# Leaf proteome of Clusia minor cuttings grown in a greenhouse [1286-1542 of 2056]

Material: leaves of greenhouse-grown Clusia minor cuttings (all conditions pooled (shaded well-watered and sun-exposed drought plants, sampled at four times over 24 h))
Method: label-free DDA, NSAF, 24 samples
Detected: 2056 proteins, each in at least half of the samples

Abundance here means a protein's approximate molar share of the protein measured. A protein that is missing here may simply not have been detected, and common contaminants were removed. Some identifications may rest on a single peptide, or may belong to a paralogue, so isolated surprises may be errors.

Cmi0.g42567.t1 – hypothetical protein — 0.018%, found in 23 of 24
Cmi0.g98471.t1 – hypothetical protein — 0.018%, found in 19 of 24
Cmi0.g17574.t1 – Protein HEAT-STRESS-ASSOCIATED 32 — 0.018%, found in 22 of 24
Cmi0.g10053.t1 – NAD(P)H-quinone oxidoreductase subunit M, chloroplastic — 0.018%, found in 16 of 24
Cmi0.g68006.t1 – NAD(P)H-quinone oxidoreductase subunit S, chloroplastic — 0.018%, found in 21 of 24
Cmi0.g71524.t1 – GLABRA2 expression modulator — 0.018%, found in 17 of 24
Cmi0.g64077.t1 – Pre-mRNA cleavage factor Im 25 kDa subunit 2 — 0.018%, found in 23 of 24
Cmi0.g74081.t1 – Peroxisomal and mitochondrial division factor 1 — 0.018%, found in 20 of 24
Cmi0.g2791.t1 – Aspartic proteinase A1 — 0.018%, found in 23 of 24
Cmi0.g5586.t1 – Light-regulated protein 1, chloroplastic — 0.018%, found in 15 of 24
Cmi0.g75566.t1 – Putative glucose-6-phosphate 1-epimerase — 0.018%, found in 22 of 24
Cmi0.g13911.t1 – Glycine-rich RNA-binding protein 3, mitochondrial — 0.018%, found in 22 of 24
Cmi0.g38181.t1 – TOM1-like protein 1 — 0.018%, found in 22 of 24
Cmi0.g4651.t1 – Phospholipase A1-IIdelta — 0.017%
Cmi0.g23789.t1 – Light-regulated protein 1, chloroplastic — 0.017%, found in 15 of 24
Cmi0.g5962.t1 – Probable glutathione peroxidase 2 — 0.017%
Cmi0.g10618.t1 – T-complex protein 1 subunit eta — 0.017%
Cmi0.g48548.t1 – D-glycerate 3-kinase, chloroplastic — 0.017%, found in 23 of 24
Cmi0.g82931.t1 – hypothetical protein — 0.017%, found in 21 of 24
Cmi0.g20344.t1 – RNA-binding protein CP33, chloroplastic — 0.017%, found in 22 of 24
Cmi0.g83401.t1 – hypothetical protein — 0.017%
Cmi0.g92330.t1 – NADH dehydrogenase [ubiquinone] iron-sulfur protein 8-B, mitochondrial — 0.017%, found in 23 of 24
Cmi0.g6661.t1 – Protein HIGH CHLOROPHYLL FLUORESCENCE PHENOTYPE 244, chloroplastic — 0.017%, found in 23 of 24
Cmi0.g1570.t1 – Fructose-bisphosphate aldolase 3, chloroplastic — 0.017%
Cmi0.g64734.t1 – Probable inactive receptor kinase At2g26730 — 0.017%
Cmi0.g31364.t1 – Aspartic proteinase A1 — 0.017%, found in 23 of 24
Cmi0.g70335.t1 – hypothetical protein — 0.017%, found in 23 of 24
Cmi0.g86402.t1 – Probable phospholipid hydroperoxide glutathione peroxidase 6, mitochondrial — 0.017%, found in 19 of 24
Cmi0.g51534.t1 – Betaine aldehyde dehydrogenase 1, chloroplastic — 0.017%, found in 23 of 24
Cmi0.g50468.t1 – Asparagine--tRNA ligase, cytoplasmic 1 — 0.017%, found in 23 of 24
Cmi0.g61267.t1 – Phosphoenolpyruvate carboxylase 4 — 0.017%, found in 21 of 24
Cmi0.g15387.t1 – THO complex subunit 4A — 0.017%, found in 21 of 24
Cmi0.g48906.t1 – Thylakoid lumenal 16.5 kDa protein, chloroplastic — 0.017%, found in 15 of 24
Cmi0.g39988.t1 – T-complex protein 1 subunit gamma — 0.017%
Cmi0.g89413.t1 – Aspartyl protease family protein At5g10770 — 0.017%, found in 18 of 24
Cmi0.g48953.t1 – ATP-dependent Clp protease proteolytic subunit-related protein 1, chloroplastic — 0.017%
Cmi0.g10031.t1 – Peptide-N4-(N-acetyl-beta-glucosaminyl)asparagine amidase A — 0.017%
Cmi0.g50574.t1 – NADPH:quinone oxidoreductase — 0.017%, found in 20 of 24
Cmi0.g34433.t1 – hypothetical protein — 0.017%
Cmi0.g15747.t1 – Thioredoxin-like protein AAED1, chloroplastic — 0.017%, found in 22 of 24
Cmi0.g88470.t1 – hypothetical protein — 0.017%, found in 15 of 24
Cmi0.g36082.t1 – Chaperone protein dnaJ 10 — 0.017%
Cmi0.g99141.t1 – Beta-hexosaminidase 3 — 0.017%, found in 22 of 24
Cmi0.g83871.t2 – hypothetical protein — 0.017%, found in 23 of 24
Cmi0.g58428.t1 – Phenylalanine--tRNA ligase, chloroplastic/mitochondrial — 0.017%
Cmi0.g90617.t1 – Sorbitol dehydrogenase — 0.017%, found in 17 of 24
Cmi0.g56570.t1 – hypothetical protein — 0.017%
Cmi0.g18840.t1 – 3-hydroxyisobutyryl-CoA hydrolase-like protein 3, mitochondrial — 0.017%, found in 22 of 24
Cmi0.g25697.t1 – Probable aquaporin PIP2-5 — 0.017%
Cmi0.g95219.t1 – Probable carboxylesterase 15 — 0.016%, found in 23 of 24
Cmi0.g83204.t1 – Bifunctional aspartate aminotransferase and glutamate/aspartate-prephenate aminotransferase — 0.016%, found in 23 of 24
Cmi0.g77179.t1 – Ras-related protein RHN1 — 0.016%, found in 19 of 24
Cmi0.g98523.t2 – Acetyl-coenzyme A carboxylase carboxyl transferase subunit beta, chloroplastic — 0.016%
Cmi0.g21685.t1 – Ras-related protein RHN1 — 0.016%, found in 19 of 24
Cmi0.g24584.t1 – ATP-dependent 6-phosphofructokinase 3 — 0.016%
Cmi0.g93416.t1 – Phospholipase A1-IIdelta — 0.016%
Cmi0.g4446.t1 – Isopentenyl-diphosphate Delta-isomerase II — 0.016%, found in 23 of 24
Cmi0.g7134.t1 – D-3-phosphoglycerate dehydrogenase 1, chloroplastic — 0.016%, found in 23 of 24
Cmi0.g67247.t1 – T-complex protein 1 subunit gamma — 0.016%
Cmi0.g91503.t1 – PsbP domain-containing protein 4, chloroplastic — 0.016%, found in 19 of 24
Cmi0.g28727.t1 – 40S ribosomal protein S6 — 0.016%
Cmi0.g4448.t1 – Thioredoxin F2, chloroplastic — 0.016%, found in 18 of 24
Cmi0.g33161.t1 – Galactokinase — 0.016%, found in 21 of 24
Cmi0.g24018.t1 – Aminopeptidase M1 — 0.016%, found in 23 of 24
Cmi0.g5552.t1 – DNA repair RAD52-like protein 2, chloroplastic — 0.016%, found in 19 of 24
Cmi0.g90988.t1 – Oxygen-dependent coproporphyrinogen-III oxidase, chloroplastic — 0.016%, found in 21 of 24
Cmi0.g41611.t1 – T-complex protein 1 subunit zeta 1 — 0.016%, found in 20 of 24
Cmi0.g59098.t1 – Ankyrin repeat domain-containing protein 2B — 0.016%, found in 19 of 24
Cmi0.g6969.t1 – Cytochrome c — 0.016%, found in 13 of 24
Cmi0.g4507.t1 – Sucrose synthase — 0.016%
Cmi0.g37902.t1 – protein SLOW GREEN 1, chloroplastic — 0.016%, found in 20 of 24
Cmi0.g59741.t1 – Heat shock 70 kDa protein 15 — 0.016%, found in 20 of 24
Cmi0.g33704.t1 – 40S ribosomal protein S7 — 0.016%, found in 18 of 24
Cmi0.g98805.t1 – Dihydrolipoyllysine-residue succinyltransferase component of 2-oxoglutarate dehydrogenase complex 2, mitochondrial — 0.016%
Cmi0.g72897.t1 – Eukaryotic translation initiation factor 5A — 0.016%, found in 16 of 24
Cmi0.g8669.t1 – Glutathione S-transferase — 0.016%, found in 18 of 24
Cmi0.g7041.t1 – Serine carboxypeptidase-like 49 — 0.016%
Cmi0.g38354.t1 – hypothetical protein — 0.016%
Cmi0.g76713.t1 – Importin subunit alpha-1 — 0.016%
Cmi0.g90757.t1 – Delta-aminolevulinic acid dehydratase 1, chloroplastic — 0.016%, found in 21 of 24
Cmi0.g11811.t1 – Uncharacterized protein At5g03900, chloroplastic — 0.016%
Cmi0.g69257.t1 – hypothetical protein — 0.016%, found in 23 of 24
Cmi0.g34873.t1 – Probable aquaporin PIP1-2 — 0.016%, found in 21 of 24
Cmi0.g82765.t1 – Serine carboxypeptidase-like 51 — 0.016%
Cmi0.g29942.t1 – Chalcone--flavanone isomerase 2 — 0.016%, found in 23 of 24
Cmi0.g2773.t1 – Trigger factor-like protein TIG, Chloroplastic — 0.016%, found in 21 of 24
Cmi0.g141.t1 – 30S ribosomal protein S21, chloroplastic — 0.016%, found in 17 of 24
Cmi0.g2993.t1 – 1,2-dihydroxy-3-keto-5-methylthiopentene dioxygenase 2 — 0.016%, found in 17 of 24
Cmi0.g58103.t1 – Peptidyl-prolyl cis-trans isomerase FKBP19, chloroplastic — 0.016%, found in 20 of 24
Cmi0.g47764.t1 – Probable carboxylesterase 18 — 0.016%, found in 23 of 24
Cmi0.g72560.t1 – Pyridoxal kinase — 0.016%, found in 20 of 24
Cmi0.g27927.t1 – Multiple organellar RNA editing factor 9, chloroplastic — 0.016%, found in 23 of 24
Cmi0.g20837.t1 – Vicianin hydrolase — 0.016%, found in 22 of 24
Cmi0.g54862.t1 – hypothetical protein — 0.016%, found in 16 of 24
Cmi0.g96923.t1 – Cinnamoyl-CoA reductase 1 — 0.016%, found in 18 of 24
Cmi0.g24290.t1 – 26S proteasome non-ATPase regulatory subunit 14 homolog — 0.016%
Cmi0.g30451.t1 – Magnesium-chelatase subunit ChlI, chloroplastic — 0.015%
Cmi0.g61558.t1 – Pyruvate dehydrogenase E1 component subunit alpha-3, chloroplastic — 0.015%, found in 18 of 24
Cmi0.g5324.t1 – Peroxisomal and mitochondrial division factor 1 — 0.015%, found in 21 of 24
Cmi0.g34024.t1 – Uncharacterized protein At3g61260 — 0.015%, found in 23 of 24
Cmi0.g8623.t1 – 5-methyltetrahydropteroyltriglutamate--homocysteine methyltransferase — 0.015%
Cmi0.g6994.t1 – hypothetical protein — 0.015%, found in 14 of 24
Cmi0.g46012.t1 – Deaminated glutathione amidase, chloroplastic/cytosolic — 0.015%, found in 18 of 24
Cmi0.g27004.t1 – Aldehyde dehydrogenase family 3 member I1, chloroplastic — 0.015%
Cmi0.g19249.t1 – Photosystem I reaction center subunit XI, chloroplastic — 0.015%, found in 19 of 24
Cmi0.g21113.t1 – GDSL esterase/lipase At3g27950 — 0.015%
Cmi0.g16016.t1 – Aspartic proteinase A1 — 0.015%, found in 20 of 24
Cmi0.g87736.t1 – Ubiquitin receptor RAD23c — 0.015%, found in 23 of 24
Cmi0.g80693.t1 – Serine carboxypeptidase-like 18 — 0.015%
Cmi0.g41608.t1 – hypothetical protein — 0.015%
Cmi0.g38710.t1 – Ferritin-3, chloroplastic — 0.015%, found in 22 of 24
Cmi0.g3131.t1 – Ferritin-3, chloroplastic — 0.015%, found in 22 of 24
Cmi0.g5316.t1 – Photosystem II repair protein PSB27-H1, chloroplastic — 0.015%, found in 15 of 24
Cmi0.g17480.t1 – HMG-Y-related protein A — 0.015%, found in 21 of 24
Cmi0.g98840.t1 – Ubiquitin receptor RAD23c — 0.015%, found in 22 of 24
Cmi0.g38374.t1 – Stem-specific protein TSJT1 — 0.015%, found in 21 of 24
Cmi0.g50915.t1 – Probable CoA ligase CCL9 — 0.015%
Cmi0.g1244.t1 – PsbP domain-containing protein 6, chloroplastic — 0.015%, found in 16 of 24
Cmi0.g3645.t1 – Sucrose synthase — 0.015%
Cmi0.g30805.t1 – Probable aspartyl aminopeptidase — 0.015%, found in 23 of 24
Cmi0.g92622.t1 – ERBB-3 BINDING PROTEIN 1 — 0.015%, found in 22 of 24
Cmi0.g19132.t1 – hypothetical protein — 0.015%, found in 21 of 24
Cmi0.g57649.t1 – Glycine-rich RNA-binding protein 3, mitochondrial — 0.015%, found in 22 of 24
Cmi0.g37612.t1 – Methylthioribose kinase — 0.015%, found in 18 of 24
Cmi0.g60366.t1 – Probable inactive receptor kinase At2g26730 — 0.015%
Cmi0.g41236.t1 – Haloacid dehalogenase-like hydrolase domain-containing protein At4g39970 — 0.015%, found in 23 of 24
Cmi0.g35719.t1 – SNF1-related protein kinase regulatory subunit gamma-1 — 0.015%, found in 23 of 24
Cmi0.g85947.t1 – Small ubiquitin-related modifier 2 — 0.015%, found in 12 of 24
Cmi0.g3767.t1 – hypothetical protein — 0.015%, found in 23 of 24
Cmi0.g36067.t1 – Phenylcoumaran benzylic ether reductase Pyrc5 — 0.015%, found in 16 of 24
Cmi0.g35945.t1 – NADPH-dependent aldehyde reductase-like protein, chloroplastic — 0.015%, found in 18 of 24
Cmi0.g94234.t1 – Dolichyl-diphosphooligosaccharide--protein glycosyltransferase subunit 2 — 0.015%
Cmi0.g52701.t1 – hypothetical protein — 0.015%, found in 21 of 24
Cmi0.g77688.t1 – Puromycin-sensitive aminopeptidase — 0.015%, found in 19 of 24
Cmi0.g9970.t1 – DEAD-box ATP-dependent RNA helicase 37 — 0.015%
Cmi0.g26495.t1 – Vesicle transport v-SNARE 13 — 0.015%, found in 16 of 24
Cmi0.g48571.t1 – IAA-amino acid hydrolase ILR1-like 3 — 0.015%, found in 21 of 24
Cmi0.g42455.t1 – RGS1-HXK1-interacting protein 1 — 0.015%, found in 17 of 24
Cmi0.g6729.t1 – Sulfite reductase 1 [ferredoxin], chloroplastic — 0.014%
Cmi0.g46561.t1 – Importin subunit alpha-1b — 0.014%
Cmi0.g10553.t1 – hypothetical protein — 0.014%, found in 23 of 24
Cmi0.g55831.t1 – Threonine synthase 1, chloroplastic — 0.014%, found in 19 of 24
Cmi0.g23851.t1 – REF/SRPP-like protein At1g67360 — 0.014%, found in 19 of 24
Cmi0.g85701.t1 – Aromatic aminotransferase ISS1 — 0.014%, found in 20 of 24
Cmi0.g3152.t1 – hypothetical protein — 0.014%, found in 23 of 24
Cmi0.g15719.t1 – hypothetical protein — 0.014%, found in 20 of 24
Cmi0.g26402.t1 – Glutathione reductase, cytosolic — 0.014%, found in 21 of 24
Cmi0.g18039.t1 – Protein FATTY ACID EXPORT 3, chloroplastic — 0.014%, found in 23 of 24
Cmi0.g34088.t1 – Late embryogenesis abundant protein Lea14-A — 0.014%, found in 14 of 24
Cmi0.g44568.t1 – Proteasome subunit beta type-7-A — 0.014%, found in 19 of 24
Cmi0.g4394.t1 – Calcium-dependent lipid-binding protein — 0.014%
Cmi0.g12257.t1 – 4-hydroxy-3-methylbut-2-en-1-yl diphosphate synthase (ferredoxin), chloroplastic — 0.014%
Cmi0.g15040.t1 – Heme-binding-like protein At3g10130, chloroplastic — 0.014%, found in 23 of 24
Cmi0.g70162.t1 – 4-hydroxy-3-methylbut-2-en-1-yl diphosphate synthase (ferredoxin), chloroplastic — 0.014%
Cmi0.g26733.t1 – Ankyrin repeat domain-containing protein 2A — 0.014%, found in 19 of 24
Cmi0.g58174.t1 – Trigger factor-like protein TIG, Chloroplastic — 0.014%, found in 21 of 24
Cmi0.g14691.t1 – Protein DNA-DAMAGE INDUCIBLE 1 — 0.014%, found in 20 of 24
Cmi0.g61959.t1 – Ankyrin repeat domain-containing protein 2B — 0.014%, found in 19 of 24
Cmi0.g66759.t1 – Photosynthetic NDH subunit of subcomplex B 1, chloroplastic — 0.014%
Cmi0.g74437.t1 – Aquaporin TIP1-1 — 0.014%, found in 23 of 24
Cmi0.g25981.t1 – Cysteine desulfurase 1, chloroplastic — 0.014%, found in 18 of 24
Cmi0.g17741.t1 – DEAD-box ATP-dependent RNA helicase 37 — 0.014%
Cmi0.g22219.t1 – Tryptophan--tRNA ligase, cytoplasmic — 0.014%, found in 20 of 24
Cmi0.g20931.t1 – 4-hydroxy-3-methylbut-2-en-1-yl diphosphate synthase (ferredoxin), chloroplastic — 0.014%
Cmi0.g46387.t1 – VAMP-like protein YKT61 — 0.014%, found in 16 of 24
Cmi0.g66809.t1 – 2-alkenal reductase (NADP(+)-dependent) — 0.014%
Cmi0.g56688.t1 – Photosystem I reaction center subunit VI, chloroplastic — 0.014%, found in 14 of 24
Cmi0.g88667.t1 – hypothetical protein — 0.014%, found in 19 of 24
Cmi0.g50576.t1 – NADPH:quinone oxidoreductase — 0.014%, found in 16 of 24
Cmi0.g30901.t1 – THO complex subunit 7B — 0.014%, found in 19 of 24
Cmi0.g53627.t1 – Elongation factor 1-gamma 2 — 0.014%, found in 22 of 24
Cmi0.g97398.t1 – FK506-binding protein 2 — 0.014%, found in 14 of 24
Cmi0.g71279.t1 – Small heat shock protein, chloroplastic — 0.014%, found in 14 of 24
Cmi0.g96323.t1 – Aldehyde dehydrogenase family 3 member H1 — 0.014%
Cmi0.g43241.t1 – Protein-ribulosamine 3-kinase, chloroplastic — 0.014%
Cmi0.g27281.t1 – Protein POST-ILLUMINATION CHLOROPHYLL FLUORESCENCE INCREASE, chloroplastic — 0.014%, found in 16 of 24
Cmi0.g32078.t1 – Protein CURVATURE THYLAKOID 1D, chloroplastic — 0.014%, found in 17 of 24
Cmi0.g16619.t1 – Dynamin-related protein 3A — 0.014%, found in 20 of 24
Cmi0.g11177.t1 – Uncharacterized protein At2g39795, mitochondrial — 0.014%, found in 20 of 24
Cmi0.g46172.t1 – hypothetical protein — 0.014%, found in 18 of 24
Cmi0.g19053.t1 – Cytochrome c — 0.014%, found in 12 of 24
Cmi0.g41287.t1 – (DL)-glycerol-3-phosphatase 2 — 0.014%, found in 19 of 24
Cmi0.g82112.t1 – Elongation factor 1-gamma 2 — 0.014%, found in 22 of 24
Cmi0.g67662.t1 – Glucan endo-1,3-beta-glucosidase — 0.014%, found in 20 of 24
Cmi0.g58977.t1 – Probable glutathione S-transferase — 0.014%, found in 18 of 24
Cmi0.g60434.t1 – Phragmoplastin DRP1E — 0.014%, found in 22 of 24
Cmi0.g40240.t1 – 26S proteasome non-ATPase regulatory subunit 4 homolog — 0.014%, found in 23 of 24
Cmi0.g13648.t1 – Translocase of chloroplast 33, chloroplastic — 0.014%, found in 23 of 24
Cmi0.g50813.t1 – Eukaryotic translation initiation factor 3 subunit B — 0.014%
Cmi0.g64046.t1 – hypothetical protein — 0.014%, found in 15 of 24
Cmi0.g60085.t1 – hypothetical protein — 0.014%, found in 18 of 24
Cmi0.g65918.t1 – Small heat shock protein, chloroplastic — 0.014%, found in 14 of 24
Cmi0.g52305.t1 – Protein GET4 — 0.014%, found in 19 of 24
Cmi0.g55186.t1 – Tryptophan--tRNA ligase, cytoplasmic — 0.014%, found in 19 of 24
Cmi0.g71054.t1 – Farnesyl pyrophosphate synthase 1 — 0.014%
Cmi0.g17984.t1 – Monothiol glutaredoxin-S17 — 0.014%, found in 19 of 24
Cmi0.g25850.t1 – Pyruvate, phosphate dikinase, chloroplastic — 0.013%, found in 22 of 24
Cmi0.g87287.t1 – Dolichol-phosphate mannosyltransferase subunit 1 — 0.013%, found in 21 of 24
Cmi0.g2582.t1 – Gamma carbonic anhydrase-like 2, mitochondrial — 0.013%, found in 22 of 24
Cmi0.g15733.t1 – Probable protein disulfide-isomerase A6 — 0.013%, found in 19 of 24
Cmi0.g976.t1 – Eukaryotic translation initiation factor 2 subunit alpha homolog — 0.013%, found in 18 of 24
Cmi0.g52218.t1 – Probable NAD(P)H dehydrogenase (quinone) FQR1-like 2 — 0.013%, found in 17 of 24
Cmi0.g31732.t1 – Triosephosphate isomerase, cytosolic — 0.013%, found in 20 of 24
Cmi0.g13921.t1 – Ribosome-binding factor PSRP1, chloroplastic — 0.013%, found in 21 of 24
Cmi0.g197.t1 – Protein COFACTOR ASSEMBLY OF COMPLEX C SUBUNIT B CCB1, chloroplastic — 0.013%
Cmi0.g1242.t1 – hypothetical protein — 0.013%, found in 23 of 24
Cmi0.g46788.t1 – Uncharacterized methyltransferase At1g78140, chloroplastic — 0.013%, found in 22 of 24
Cmi0.g88957.t1 – Serine/threonine-protein kinase SRK2B — 0.013%, found in 18 of 24
Cmi0.g36063.t1 – Phenylcoumaran benzylic ether reductase Pyrc5 — 0.013%, found in 16 of 24
Cmi0.g10390.t1 – ADP-ribosylation factor-like protein 8b — 0.013%, found in 18 of 24
Cmi0.g80309.t1 – Pectinesterase/pectinesterase inhibitor U1 — 0.013%, found in 21 of 24
Cmi0.g23382.t1 – Alcohol dehydrogenase — 0.013%, found in 20 of 24
Cmi0.g33464.t1 – Profilin-2 — 0.013%, found in 12 of 24
Cmi0.g3663.t1 – Probable bifunctional methylthioribulose-1-phosphate dehydratase/enolase-phosphatase E1 — 0.013%, found in 19 of 24
Cmi0.g78735.t1 – GDSL esterase/lipase At5g14450 — 0.013%
Cmi0.g17799.t1 – Outer envelope pore protein 16-3, chloroplastic/mitochondrial — 0.013%, found in 14 of 24
Cmi0.g31135.t1 – Cinnamoyl-CoA reductase 1 — 0.013%, found in 16 of 24
Cmi0.g64230.t1 – hypothetical protein — 0.013%
Cmi0.g17784.t1 – Enoyl-[acyl-carrier-protein] reductase — 0.013%, found in 22 of 24
Cmi0.g4813.t1 – Germin-like protein subfamily T member 2 — 0.013%, found in 15 of 24
Cmi0.g64976.t1 – Probable 3-hydroxyisobutyrate dehydrogenase-like 1, mitochondrial — 0.013%, found in 20 of 24
Cmi0.g8872.t1 – Lipoamide acyltransferase component of branched-chain alpha-keto acid dehydrogenase complex, mitochondrial — 0.013%, found in 20 of 24
Cmi0.g16144.t1 – Glutathione S-transferase F13 — 0.013%, found in 17 of 24
Cmi0.g33973.t1 – 4-hydroxy-tetrahydrodipicolinate synthase 2, chloroplastic — 0.013%
Cmi0.g19130.t3 – Photosystem I chlorophyll a/b-binding protein 6, chloroplastic — 0.013%, found in 23 of 24
Cmi0.g66185.t1 – GDSL esterase/lipase At5g14450 — 0.013%, found in 23 of 24
Cmi0.g82606.t1 – Pyruvate decarboxylase 1 — 0.013%, found in 22 of 24
Cmi0.g16800.t1 — 0.013%, found in 14 of 24
Cmi0.g11853.t1 – DEAD-box ATP-dependent RNA helicase 38 — 0.013%, found in 22 of 24
Cmi0.g26.t2 – 50S ribosomal protein L2, chloroplastic — 0.013%, found in 20 of 24
Cmi0.g6323.t1 – Glycerophosphodiester phosphodiesterase GDPDL4 — 0.013%, found in 21 of 24
Cmi0.g91956.t1 – Photosystem I P700 chlorophyll a apoprotein A2 — 0.013%
Cmi0.g75768.t1 – Probable adenylate kinase 5, chloroplastic — 0.013%, found in 19 of 24
Cmi0.g117.t1 – Succinate dehydrogenase [ubiquinone] iron-sulfur subunit 2, mitochondrial — 0.013%, found in 15 of 24
Cmi0.g71072.t1 – L-galactono-1,4-lactone dehydrogenase, mitochondrial — 0.013%, found in 20 of 24
Cmi0.g35238.t1 – Glutathione S-transferase zeta class — 0.013%, found in 14 of 24
Cmi0.g10473.t1 – Nodulin-related protein 1 — 0.013%, found in 18 of 24
Cmi0.g36242.t1 – Damage-control phosphatase At2g17340 — 0.013%, found in 18 of 24
Cmi0.g73582.t1 – ADP,ATP carrier protein 1, mitochondrial — 0.012%, found in 21 of 24
Cmi0.g30613.t1 – Eukaryotic translation initiation factor 3 subunit I — 0.012%, found in 23 of 24
Cmi0.g30252.t1 – DnaJ protein homolog — 0.012%, found in 21 of 24
Cmi0.g39755.t1 – hypothetical protein — 0.012%, found in 20 of 24
Cmi0.g38566.t1 – 60S ribosomal protein L26-1 — 0.012%, found in 13 of 24
Cmi0.g66833.t1 – Phospholipase D alpha 1 — 0.012%
Cmi0.g6583.t1 – 60S ribosomal protein L6 — 0.012%, found in 16 of 24
Cmi0.g65123.t1 – Peroxiredoxin-2E, chloroplastic — 0.012%, found in 14 of 24
Cmi0.g14056.t1 – hypothetical protein — 0.012%, found in 12 of 24
Cmi0.g53811.t1 – 2-C-methyl-D-erythritol 2,4-cyclodiphosphate synthase, chloroplastic — 0.012%, found in 18 of 24
Cmi0.g43962.t1 – ESCRT-related protein CHMP1A — 0.012%, found in 16 of 24
Cmi0.g196.t1 – Cytochrome b-c1 complex subunit Rieske-1, mitochondrial — 0.012%, found in 20 of 24
Cmi0.g15108.t1 – Beta-glucosidase 12 — 0.012%, found in 18 of 24
Cmi0.g99155.t1 – ERBB-3 BINDING PROTEIN 1 — 0.012%, found in 20 of 24
Cmi0.g17476.t1 – hypothetical protein — 0.012%, found in 21 of 24
Cmi0.g11810.t2 – Heme-binding-like protein At3g10130, chloroplastic — 0.012%, found in 19 of 24
Cmi0.g21524.t1 – hypothetical protein — 0.012%
Cmi0.g87691.t1 – Glutathione S-transferase U7 — 0.012%, found in 15 of 24
Cmi0.g16861.t1 – MD-2-related lipid-recognition protein ROSY1 — 0.012%, found in 13 of 24